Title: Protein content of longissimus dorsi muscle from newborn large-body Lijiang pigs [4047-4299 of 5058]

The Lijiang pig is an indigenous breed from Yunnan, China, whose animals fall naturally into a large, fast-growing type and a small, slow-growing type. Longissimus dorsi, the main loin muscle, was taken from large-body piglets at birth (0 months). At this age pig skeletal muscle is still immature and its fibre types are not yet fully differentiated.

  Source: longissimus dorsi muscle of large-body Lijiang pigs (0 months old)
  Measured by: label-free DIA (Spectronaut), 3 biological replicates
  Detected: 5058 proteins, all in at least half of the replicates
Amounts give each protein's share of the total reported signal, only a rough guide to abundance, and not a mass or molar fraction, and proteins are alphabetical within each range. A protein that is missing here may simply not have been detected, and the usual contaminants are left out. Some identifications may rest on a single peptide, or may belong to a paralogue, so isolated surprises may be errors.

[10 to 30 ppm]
id,accession,protein
ACOX3,ENSSSCP00000009299.4,"acyl-CoA oxidase 3, pristanoyl"
C5orf24,ENSSSCP00000035443.2,chromosome 2 C5orf24 homolog
CTDP1,ENSSSCP00000006201.3,CTD phosphatase subunit 1
CUX1,ENSSSCP00000008203.4,cut like homeobox 1
DHX36,ENSSSCP00000026838.3,DEAH-box helicase 36
DNAJB12,ENSSSCP00000010968.4,DnaJ heat shock protein family (Hsp40) member B12
ENSSSCP00000043187.2,ENSSSCP00000043187.2,four and a half LIM domains 2
ENSSSCP00000062049.1,ENSSSCP00000062049.1,
GNA15,ENSSSCP00000014320.3,G protein subunit alpha 15
JMJD6,ENSSSCP00000060332.1,"jumonji domain containing 6, arginine demethylase and lysine hydroxylase"
MRPL10,ENSSSCP00000018567.3,mitochondrial ribosomal protein L10
NR2F2,ENSSSCP00000002448.4,nuclear receptor subfamily 2 group F member 2
NUP43,ENSSSCP00000057685.1,nucleoporin 43
PACS2,ENSSSCP00000033547.2,phosphofurin acidic cluster sorting protein 2
PBX3,ENSSSCP00000006003.3,PBX homeobox 3
RALGAPB,ENSSSCP00000007823.3,Ral GTPase activating protein non-catalytic subunit beta
SMPD4,ENSSSCP00000010778.5,sphingomyelin phosphodiesterase 4
VPS35L,ENSSSCP00000019518.3,VPS35 endosomal protein sorting factor like

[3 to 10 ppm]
gene,accession,name
AAMP,ENSSSCP00000017151.3,angio associated migratory cell protein
ABCB7,ENSSSCP00000028898.3,ATP binding cassette subfamily B member 7
ACACB,ENSSSCP00000078742.1,acetyl-CoA carboxylase beta
ACBD5,ENSSSCP00000011800.4,acyl-CoA binding domain containing 5
ACOT6,ENSSSCP00000064983.2,acyl-CoA thioesterase 6
ACOT8,ENSSSCP00000020956.2,acyl-CoA thioesterase 8
ACOX1,ENSSSCP00000034512.2,acyl-CoA oxidase 1
ADGRL2,ENSSSCP00000004069.5,adhesion G protein-coupled receptor L2
AKAP8L,ENSSSCP00000014711.4,A-kinase anchoring protein 8 like
AKAP9,ENSSSCP00000016237.4,A-kinase anchoring protein 9
ANGPTL2,ENSSSCP00000006008.2,angiopoietin like 2
ANKLE2,ENSSSCP00000028199.3,ankyrin repeat and LEM domain containing 2
ANKMY2,ENSSSCP00000016289.3,ankyrin repeat and MYND domain containing 2
ANTXR2,ENSSSCP00000009870.4,ANTXR cell adhesion molecule 2
AP3D1,ENSSSCP00000065669.1,adaptor related protein complex 3 subunit delta 1
AP4E1,ENSSSCP00000004994.5,adaptor related protein complex 4 subunit epsilon 1
ARHGEF10L,ENSSSCP00000003784.4,Rho guanine nucleotide exchange factor 10 like
ARMH3,ENSSSCP00000011262.2,armadillo like helical domain containing 3
ARSB,ENSSSCP00000034238.2,arylsulfatase B
ASPA,ENSSSCP00000041582.3,aspartoacylase
BAG4,ENSSSCP00000045648.1,BAG cochaperone 4
BRCC3,ENSSSCP00000042713.2,BRCA1/BRCA2-containing complex subunit 3
BRIX1,ENSSSCP00000017826.3,biogenesis of ribosomes BRX1
C15orf40,ENSSSCP00000024381.2,chromosome 7 C15orf40 homolog
C1orf198,ENSSSCP00000040468.2,chromosome 14 C1orf198 homolog
C1QTNF3,ENSSSCP00000017820.1,C1q and TNF related 3
C20orf27,ENSSSCP00000007612.3,chromosome 17 C20orf27 homolog
CAAP1,ENSSSCP00000005511.2,caspase activity and apoptosis inhibitor 1
CALHM5,ENSSSCP00000035315.2,calcium homeostasis modulator family member 5
CAMK1,ENSSSCP00000012308.4,calcium/calmodulin dependent protein kinase I
CC2D1A,ENSSSCP00000014630.3,coiled-coil and C2 domain containing 1A
CCDC102A,ENSSSCP00000023684.2,coiled-coil domain containing 102A
CCDC9,ENSSSCP00000041280.1,coiled-coil domain containing 9
CD163,ENSSSCP00000053212.3,CD163 molecule
CEP170,ENSSSCP00000043610.1,centrosomal protein 170
CEP41,ENSSSCP00000017541.4,centrosomal protein 41
CHERP,ENSSSCP00000041345.2,calcium homeostasis endoplasmic reticulum protein
CHM,ENSSSCP00000028588.2,CHM Rab escort protein
CHMP7,ENSSSCP00000041913.3,charged multivesicular body protein 7
CHUK,ENSSSCP00000011239.5,component of inhibitor of nuclear factor kappa B kinase complex
CLPTM1L,ENSSSCP00000018136.3,CLPTM1 like
CLSTN1,ENSSSCP00000003680.4,calsyntenin 1
CNOT1,ENSSSCP00000023830.2,CCR4-NOT transcription complex subunit 1
CNOT10,ENSSSCP00000034090.2,CCR4-NOT transcription complex subunit 10
CNPY3,A5GFQ5,Protein canopy homolog 3
CPSF3,ENSSSCP00000024676.4,cleavage and polyadenylation specific factor 3
CPZ,ENSSSCP00000046513.1,carboxypeptidase Z
CSNK2A2,ENSSSCP00000003024.3,casein kinase 2 alpha 2
CTSH,O46427,Pro-cathepsin H
CWC22,ENSSSCP00000016961.3,CWC22 spliceosome associated protein homolog
DMPK,ENSSSCP00000039396.3,DM1 protein kinase
DNTTIP2,ENSSSCP00000007347.3,deoxynucleotidyltransferase terminal interacting protein 2
DPM3,ENSSSCP00000080034.1,"dolichyl-phosphate mannosyltransferase subunit 3, regulatory"
DPP8,ENSSSCP00000029256.3,dipeptidyl peptidase 8
EIF4EBP2,ENSSSCP00000032221.1,eukaryotic translation initiation factor 4E binding protein 2
ELMO1,ENSSSCP00000077355.1,engulfment and cell motility 1
ELMO2,ENSSSCP00000048276.1,engulfment and cell motility 2
EMCN,ENSSSCP00000053911.1,endomucin
EMP3,ENSSSCP00000023856.1,epithelial membrane protein 3
ENSSSCP00000002207.3,ENSSSCP00000002207.3,
ENSSSCP00000003175.5,ENSSSCP00000003175.5,
ENSSSCP00000005359.4,ENSSSCP00000005359.4,
ENSSSCP00000010838.3,ENSSSCP00000010838.3,cytochrome c oxidase assembly factor 6
ENSSSCP00000017078.4,ENSSSCP00000017078.4,
ENSSSCP00000018697.2,ENSSSCP00000018697.2,septin 4
ENSSSCP00000024027.2,ENSSSCP00000024027.2,
ENSSSCP00000029736.3,ENSSSCP00000029736.3,
ENSSSCP00000032704.3,ENSSSCP00000032704.3,"SWI/SNF related, matrix associated, actin dependent regulator of chromatin, subfamily a, member 2"
ENSSSCP00000039213.1,ENSSSCP00000039213.1,
ENSSSCP00000040230.2,ENSSSCP00000040230.2,
ENSSSCP00000047594.3,ENSSSCP00000047594.3,
ENSSSCP00000052764.1,ENSSSCP00000052764.1,S100 calcium binding protein A13
ENSSSCP00000077887.1,ENSSSCP00000077887.1,
ENSSSCP00000080752.1,ENSSSCP00000080752.1,
ENTPD1,ENSSSCP00000011184.3,ectonucleoside triphosphate diphosphohydrolase 1
EPM2AIP1,ENSSSCP00000023907.1,EPM2A interacting protein 1
ERLEC1,ENSSSCP00000036700.2,endoplasmic reticulum lectin 1
ETFRF1,ENSSSCP00000059602.1,electron transfer flavoprotein regulatory factor 1
EXOC7,ENSSSCP00000018213.3,exocyst complex component 7
EXOSC7,ENSSSCP00000029342.1,exosome component 7
EYA4,ENSSSCP00000046340.2,EYA transcriptional coactivator and phosphatase 4
FAM120C,ENSSSCP00000047955.1,family with sequence similarity 120C
FAM53C,ENSSSCP00000032901.2,family with sequence similarity 53 member C
FBXL4,ENSSSCP00000004691.2,F-box and leucine rich repeat protein 4
FEM1A,ENSSSCP00000037208.1,fem-1 homolog A
FHL5,ENSSSCP00000004683.2,four and a half LIM domains 5
FKBP14,ENSSSCP00000036519.3,FKBP prolyl isomerase 14
FNDC3B,ENSSSCP00000045191.3,fibronectin type III domain containing 3B
FPGT,ENSSSCP00000078721.1,fucose-1-phosphate guanylyltransferase
FRAS1,ENSSSCP00000028747.4,Fraser extracellular matrix complex subunit 1
GATD1,ENSSSCP00000013656.3,glutamine amidotransferase class 1 domain containing 1
GDE1,ENSSSCP00000025102.1,glycerophosphodiester phosphodiesterase 1
GGA3,ENSSSCP00000049453.3,"golgi associated, gamma adaptin ear containing, ARF binding protein 3"
GLS,ENSSSCP00000017009.5,glutaminase
GMDS,ENSSSCP00000001062.3,"GDP-mannose 4,6-dehydratase"
GMPR2,ENSSSCP00000025669.3,guanosine monophosphate reductase 2
GNA13,ENSSSCP00000040165.1,G protein subunit alpha 13
GPC4,ENSSSCP00000013478.4,glypican 4
GRSF1,ENSSSCP00000009540.4,G-rich RNA sequence binding factor 1
HARS2,ENSSSCP00000040085.2,"histidyl-tRNA synthetase 2, mitochondrial"
HCLS1,ENSSSCP00000012658.4,hematopoietic cell-specific Lyn substrate 1
HEXD,ENSSSCP00000038533.1,hexosaminidase D
HSF4,ENSSSCP00000049979.2,heat shock transcription factor 4
INIP,ENSSSCP00000023378.2,INTS3 and NABP interacting protein
INPP5A,ENSSSCP00000011475.4,inositol polyphosphate-5-phosphatase A
INSR,ENSSSCP00000014414.3,insulin receptor
IRF2BPL,ENSSSCP00000077869.1,interferon regulatory factor 2 binding protein like
IRS1,ENSSSCP00000060022.1,insulin receptor substrate 1
ITSN2,ENSSSCP00000009153.5,intersectin 2
KDM1A,ENSSSCP00000040481.1,lysine demethylase 1A
KIAA1217,ENSSSCP00000011811.4,
LCN2,ENSSSCP00000006041.5,lipocalin 2
LEMD3,ENSSSCP00000000500.5,LEM domain containing 3
LTBP2,ENSSSCP00000002566.3,latent transforming growth factor beta binding protein 2
MAPK8,ENSSSCP00000030604.4,mitogen-activated protein kinase 8
MARS2,ENSSSCP00000036918.2,"methionyl-tRNA synthetase 2, mitochondrial"
MBD3,ENSSSCP00000014284.3,methyl-CpG binding domain protein 3
ME2,ENSSSCP00000004876.5,malic enzyme 2
MEA1,Q95313,Male-enhanced antigen 1
MED18,ENSSSCP00000026592.1,mediator complex subunit 18
MED28,ENSSSCP00000027205.2,mediator complex subunit 28
MED4,ENSSSCP00000037015.1,mediator complex subunit 4
MFAP1,ENSSSCP00000044114.1,microfibril associated protein 1
MOSPD2,ENSSSCP00000012914.4,motile sperm domain containing 2
MRPL2,ENSSSCP00000037644.1,mitochondrial ribosomal protein L2
MRPL48,ENSSSCP00000015748.5,mitochondrial ribosomal protein L48
MRPS18C,ENSSSCP00000031791.3,mitochondrial ribosomal protein S18C
MRPS25,ENSSSCP00000065116.1,mitochondrial ribosomal protein S25
MTA2,ENSSSCP00000013892.5,metastasis associated 1 family member 2
MTR,ENSSSCP00000010817.5,5-methyltetrahydrofolate-homocysteine methyltransferase
MYL7,F1SSF9,"Myosin regulatory light chain 2, atrial isoform"
N6AMT1,ENSSSCP00000020458.3,N-6 adenine-specific DNA methyltransferase 1
NBAS,ENSSSCP00000009190.5,NBAS subunit of NRZ tethering complex
NCOA1,ENSSSCP00000042748.2,nuclear receptor coactivator 1
NFKB1,ENSSSCP00000048015.2,nuclear factor kappa B subunit 1
NPL,ENSSSCP00000027926.2,N-acetylneuraminate pyruvate lyase
NUP153,ENSSSCP00000022498.4,nucleoporin 153
NUP160,ENSSSCP00000014051.4,nucleoporin 160
OSBPL2,ENSSSCP00000033778.2,oxysterol binding protein like 2
OSTC,ENSSSCP00000009752.2,oligosaccharyltransferase complex non-catalytic subunit
OTUD7B,ENSSSCP00000007105.2,OTU deubiquitinase 7B
OXSM,ENSSSCP00000011964.3,"3-oxoacyl-ACP synthase, mitochondrial"
P3H4,ENSSSCP00000018470.2,prolyl 3-hydroxylase family member 4 (inactive)
PARG,ENSSSCP00000011085.4,poly(ADP-ribose) glycohydrolase
PARL,ENSSSCP00000059799.1,presenilin associated rhomboid like
PCDH1,ENSSSCP00000019999.2,protocadherin 1
PGLYRP1,ENSSSCP00000031294.1,peptidoglycan recognition protein 1
PHYH,ENSSSCP00000036917.1,phytanoyl-CoA 2-hydroxylase
PI16,ENSSSCP00000001705.4,peptidase inhibitor 16
PID1,ENSSSCP00000034215.2,phosphotyrosine interaction domain containing 1
PIK3R1,ENSSSCP00000030884.2,phosphoinositide-3-kinase regulatory subunit 1
PIR,ENSSSCP00000029096.2,pirin
PLCD3,ENSSSCP00000018370.3,phospholipase C delta 3
PLXNA1,ENSSSCP00000027438.2,plexin A1
POLDIP3,ENSSSCP00000038749.1,DNA polymerase delta interacting protein 3
POLR2G,ENSSSCP00000064159.1,RNA polymerase II subunit G
PPCDC,ENSSSCP00000022843.3,phosphopantothenoylcysteine decarboxylase
PPM1L,ENSSSCP00000027387.4,"protein phosphatase, Mg2+/Mn2+ dependent 1L"
PPTC7,ENSSSCP00000010488.3,protein phosphatase targeting COQ7
PRMT7,ENSSSCP00000033683.2,protein arginine methyltransferase 7
PSME3IP1,ENSSSCP00000046531.3,proteasome activator subunit 3 interacting protein 1
PYROXD2,ENSSSCP00000011222.3,pyridine nucleotide-disulphide oxidoreductase domain 2
RAB8A,ENSSSCP00000077886.1,"RAB8A, member RAS onco family"
RABAC1,ENSSSCP00000003300.3,Rab acceptor 1
RANBP9,ENSSSCP00000001127.4,RAN binding protein 9
RBM25,ENSSSCP00000024867.4,RNA binding motif protein 25
RBM27,ENSSSCP00000015337.3,RNA binding motif protein 27
RBM4,ENSSSCP00000052650.1,RNA binding motif protein 4
RBM42,ENSSSCP00000003129.4,RNA binding motif protein 42
RBPJ,ENSSSCP00000038124.1,recombination signal binding protein for immunoglobulin kappa J region
RCAN1,ENSSSCP00000012831.3,regulator of calcineurin 1
RELCH,ENSSSCP00000032385.3,"RAB11 binding and LisH domain, coiled-coil and HEAT repeat containing"
RFC3,ENSSSCP00000009979.4,replication factor C subunit 3
RFX1,ENSSSCP00000014633.2,regulatory factor X1
RIDA,ENSSSCP00000033130.1,reactive intermediate imine deaminase A homolog
RIOK3,ENSSSCP00000050554.2,RIO kinase 3
RMC1,ENSSSCP00000021385.3,regulator of MON1-CCZ1
RNF121,ENSSSCP00000029340.3,interleukin 18 binding protein
RNF14,ENSSSCP00000040523.3,ring finger protein 14
RNF40,ENSSSCP00000008315.4,ring finger protein 40
RPAP1,ENSSSCP00000005117.3,RNA polymerase II associated protein 1
RPP30,ENSSSCP00000011148.3,ribonuclease P/MRP subunit p30
RRS1,ENSSSCP00000006625.3,ribosome biosis regulator 1 homolog
S100A12,ENSSSCP00000032082.2,S100 calcium binding protein A12
S100A4,ENSSSCP00000007012.2,S100 calcium binding protein A4
SARS2,ENSSSCP00000003215.3,"seryl-tRNA synthetase 2, mitochondrial"
SDHAF4,ENSSSCP00000031920.1,succinate dehydrogenase complex assembly factor 4
SIK3,ENSSSCP00000078236.1,SIK family kinase 3
SLC37A4,ENSSSCP00000059301.2,solute carrier family 37 member 4
SLC8A3,ENSSSCP00000002513.4,solute carrier family 8 member A3
SNUPN,ENSSSCP00000002052.3,snurportin 1
SNX4,ENSSSCP00000040391.1,sorting nexin 4
SOS1,ENSSSCP00000035322.1,SOS Ras/Rac guanine nucleotide exchange factor 1
SPP1,P14287,Osteopontin
SPTLC1,ENSSSCP00000010243.3,serine palmitoyltransferase long chain base subunit 1
SRA1,ENSSSCP00000074966.1,steroid receptor RNA activator 1
SRPX,ENSSSCP00000013020.3,sushi repeat containing protein X-linked
STAB1,ENSSSCP00000044689.2,stabilin 1
STK25,ENSSSCP00000017346.4,serine/threonine kinase 25
SUPT6H,ENSSSCP00000018832.5,"SPT6 homolog, histone chaperone and transcription elongation factor"
TAF7,ENSSSCP00000026015.1,TATA-box binding protein associated factor 7
TBCEL,ENSSSCP00000027766.4,tubulin folding cofactor E like
TCF12,ENSSSCP00000035905.3,transcription factor 12
TMED1,ENSSSCP00000054391.1,transmembrane p24 trafficking protein 1
TMEM106B,ENSSSCP00000051024.3,transmembrane protein 106B
TMTC3,ENSSSCP00000031155.3,transmembrane O-mannosyltransferase targeting cadherins 3
TMX2,ENSSSCP00000014006.4,thioredoxin related transmembrane protein 2
TPST1,ENSSSCP00000058859.1,tyrosylprotein sulfotransferase 1
TRAPPC11,ENSSSCP00000080556.1,trafficking protein particle complex subunit 11
TRIP6,ENSSSCP00000021756.2,thyroid hormone receptor interactor 6
TRMT1L,ENSSSCP00000023028.3,tRNA methyltransferase 1 like
TSC2,ENSSSCP00000042125.3,TSC complex subunit 2
TSC22D2,ENSSSCP00000022699.2,TSC22 domain family member 2
TSC22D3,ENSSSCP00000074385.1,TSC22 domain family member 3
TSNAX,ENSSSCP00000052906.1,translin associated factor X
TWSG1,ENSSSCP00000037534.1,twisted gastrulation BMP signaling modulator 1
TXLNG,ENSSSCP00000044868.3,taxilin gamma
U2SURP,ENSSSCP00000012455.2,U2 snRNP associated SURP domain containing
USP40,ENSSSCP00000017278.3,ubiquitin specific peptidase 40
USP8,ENSSSCP00000034958.3,ubiquitin specific peptidase 8
UTP3,ENSSSCP00000023124.1,UTP3 small subunit processome component
UXS1,ENSSSCP00000008694.4,UDP-glucuronate decarboxylase 1
VASP,ENSSSCP00000031592.2,vasodilator stimulated phosphoprotein
VPS11,ENSSSCP00000016030.3,VPS11 core subunit of CORVET and HOPS complexes
VPS39,ENSSSCP00000005101.3,VPS39 subunit of HOPS complex
WARS2,ENSSSCP00000061466.2,"tryptophanyl tRNA synthetase 2, mitochondrial"
WDR26,ENSSSCP00000011568.5,WD repeat domain 26
XIAP,ENSSSCP00000039589.2,X-linked inhibitor of apoptosis
XPNPEP3,ENSSSCP00000033364.2,X-prolyl aminopeptidase 3
XRCC1,ENSSSCP00000003309.4,X-ray repair cross complementing 1
ZC3H15,ENSSSCP00000016981.2,zinc finger CCCH-type containing 15
ZC3HAV1,ENSSSCP00000036920.1,"zinc finger CCCH-type containing, antiviral 1"
ZER1,ENSSSCP00000006063.2,zyg-11 related cell cycle regulator
ZNF326,ENSSSCP00000055996.2,zinc finger protein 326
ZNF511,ENSSSCP00000011486.2,zinc finger protein 511